**ARHGAP17 (Rho GTPase activating protein 17), Equus caballus**

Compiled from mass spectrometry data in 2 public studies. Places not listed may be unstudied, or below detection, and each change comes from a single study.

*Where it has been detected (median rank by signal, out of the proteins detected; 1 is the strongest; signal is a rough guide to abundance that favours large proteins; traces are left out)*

* common digital extensor tendon: no. 2000 of 3800 (1 study)
* superficial digital flexor tendon: no. 2200 of 4600 (1 study)
* deep digital flexor tendon: no. 2100 of 3900 (1 study)
* right ventricle: no. 2500 of 4600 (1 study)
* left ventricle: no. 2500 of 4500 (1 study)
* left atrium: no. 2600 of 4500 (1 study)
* right atrium: no. 2800 of 4800 (1 study)